Title: Oryza sativa Expansin-A4 (EXPA4)

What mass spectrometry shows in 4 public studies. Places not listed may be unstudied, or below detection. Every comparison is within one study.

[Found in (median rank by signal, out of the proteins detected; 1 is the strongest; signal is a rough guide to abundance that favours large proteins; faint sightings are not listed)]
- leaf (Oryza sativa with Magnaporthe oryzae) [#780 of 2300 (1 study)]
- leaf [#1300 of 6200 (3 studies, 460 to 4200)]
- shoot [#2300 of 4300 (1 study)]
- shoot (Oryza sativa with Rhizoctonia solani) [#2400 of 4300 (1 study)]